**CCDC90B coiled-coil domain containing 90B in Equus caballus**

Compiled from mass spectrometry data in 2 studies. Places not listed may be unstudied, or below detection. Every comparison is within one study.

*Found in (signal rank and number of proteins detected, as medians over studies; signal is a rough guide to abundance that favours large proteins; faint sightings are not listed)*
  right atrium | #1600 of 4800 (1 study)
  left atrium | #1600 of 4500 (1 study)
  right ventricle | #1700 of 4600 (1 study)
  left ventricle | #1800 of 4500 (1 study)
  superficial digital flexor tendon | #3200 of 4600 (1 study)